atp1a1, Sodium/potassium-transporting ATPase subunit alpha in Xenopus tropicalis

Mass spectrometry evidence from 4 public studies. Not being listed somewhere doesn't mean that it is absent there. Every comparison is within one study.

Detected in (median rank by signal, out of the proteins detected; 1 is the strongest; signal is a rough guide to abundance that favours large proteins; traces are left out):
- embryo [rank 92 of 1900 (1 study)]
- toe tip with claw [rank 130 of 2100 (1 study)]
- toe tip [rank 250 of 2300 (1 study)]
- back skin [rank 370 of 2100 (1 study)]
- stratum corneum [rank 150 of 290 (1 study)]

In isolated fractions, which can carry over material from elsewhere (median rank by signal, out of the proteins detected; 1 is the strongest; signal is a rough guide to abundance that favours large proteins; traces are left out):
- skin, stratum corneum [rank 91 of 1200 (1 study)]

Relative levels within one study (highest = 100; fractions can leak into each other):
- toe tip with claw 100, toe tip 44, back skin 28

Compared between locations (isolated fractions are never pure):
- Xenopus tropicalis | clawed inner toe tips vs back skin | 3.4× higher (n=3)